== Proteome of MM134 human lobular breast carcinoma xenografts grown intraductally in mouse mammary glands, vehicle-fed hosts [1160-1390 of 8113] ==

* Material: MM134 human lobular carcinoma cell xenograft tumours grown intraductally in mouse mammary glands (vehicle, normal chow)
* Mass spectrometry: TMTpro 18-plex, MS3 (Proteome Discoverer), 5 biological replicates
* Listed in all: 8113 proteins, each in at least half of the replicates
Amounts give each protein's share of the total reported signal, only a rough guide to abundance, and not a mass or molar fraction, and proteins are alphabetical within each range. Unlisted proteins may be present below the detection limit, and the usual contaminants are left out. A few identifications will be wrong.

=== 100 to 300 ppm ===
Acly from Mus musculus; Aco2 from Mus musculus; Afm from Mus musculus; Ago2 from Mus musculus; ALDH2; ALDH5A1; ANO1; ANP32E; AP3B1; AP3B2; Apex1 from Mus musculus; APPL1; Arhgdia from Mus musculus; ARHGDIA; Atox1 from Mus musculus; Atp2a1 from Mus musculus; ATP5IF1; ATP6AP1; ATP6V1E1; BCAS2; BCCIP; BTF3; BZW2; CALR; CALU.
CAP2; Cast from Mus musculus; CASZ1; Cavin1 from Mus musculus; CCT7; CD9; CDC42EP4; Cdh13 from Mus musculus; CDK5RAP3; CFDP1; Cfh from Mus musculus; CHCHD3; Ckm from Mus musculus; CNP; COA6; Coro1a from Mus musculus; CPLX2; CPNE1; CPSF1; CRELD1; CSTF3; CUL1; CYB5A; DARS2; Dbi from Mus musculus.
DCPS; DDHD2; DDX3X; DDX42; Dlat from Mus musculus; DNAJC17; DNALI1; Dnm2 from Mus musculus; DSTN; DTYMK; DYNC1I2; ECE1; EEF1E1; EIF1AX; EIF2S2; EIF3E; ENAH; ENPP1; ESYT1; Etfb from Mus musculus; Fabp5 from Mus musculus; FAF1; FAM50A; FARSA; FARSB.
FBXO2; Fermt2 from Mus musculus; Fgf13 from Mus musculus; G3BP1; GALNT7; GFUS; GLUD1; GOLGA2; Gpx1 from Mus musculus; GSR; Gstm2 from Mus musculus; HARS1; HBS1L; HEMK2; HIP1R; HSP90AA1; HUS1; HYPK; Idh1 from Mus musculus; IFT25; IGF2R; IK; IPO9; IRF2BPL; ITGB1.
KDM2A; KIAA1217; KPNA4; KRT18; LAP3; Lgals3bp from Mus musculus; LMAN1; LSM1; Luc7l from Mus musculus; MAOA; MDC1; Mdh2 from Mus musculus; Metap1 from Mus musculus; MIDEAS; MIF; MOB4; MOCS3; MORF4L2; MRPL1; MRPS18A; MRPS22; MRPS7; Mrto4 from Mus musculus; MTA1; MYG1.
Mylk from Mus musculus; NAA10; NAT10; Ncl from Mus musculus; NDUFA7; Nefl from Mus musculus; NFU1; NSUN2; NT5C; OXR1; PAICS; PDXDC1; PGP; PHF6; PHPT1; Pitrm1 from Mus musculus; Pkm from Mus musculus; PMPCB; PNMT; Pnp from Mus musculus; PODXL; POLB; PPP1R21; PPP6C; PREB.
PRKAR2B; PRKRA; PRRC2A; Psap from Mus musculus; PSMB3; PSMC1; PSMD10; PSMD14; PSMD4; Ptma from Mus musculus; Ptms from Mus musculus; PTPN1; Ptpn11 from Mus musculus; PTPN23; RAB23; RAB3D; RAB3GAP2; RABGAP1; RABL6; RBM4; RBMX; RCOR1; RFC4; RPL29; RPL4.
RPL6; RPS14; RTF1; RTN4; Rtn4 from Mus musculus; SCAF4; SCP2; SEC24C; Selenbp1 from Mus musculus; SELENOH; Serpina1a from Mus musculus; Serpinh1 from Mus musculus; SFXN1; SH3BGRL; SIPA1L3; SKIC3; SLC25A12; SLC25A13; SLC25A5; SLIRP; SMARCA5; SMARCC1; SMARCD1; SMNDC1; SMU1.
Sptbn1 from Mus musculus; SRRT; SRSF5; STK39; TBCA; TCEA1; TIMM10; TLE3; Tmed9 from Mus musculus; TOLLIP; TOM1L2; TOMM22; TOMM40; TSC22D1; TXLNA; TXNL4A; TYMP; UBE2K; UBQLN2; UFL1; UMAD1; UQCRFS1; USP14; VCL; WARS1.
WDR5; XRCC1; YBX2; Ywhaz from Mus musculus; ZC3H14; ZNF326.